## A0A8V1AK17 (Myosin motor domain-containing protein) in Gallus gallus

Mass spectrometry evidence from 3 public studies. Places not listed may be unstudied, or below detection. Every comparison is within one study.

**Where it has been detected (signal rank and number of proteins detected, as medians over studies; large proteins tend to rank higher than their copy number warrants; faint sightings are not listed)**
• embryonic fibroblasts  #740 of 2300 (1 study)
• brain  #1700 of 6300 (1 study)
• liver  #3100 of 5300 (1 study)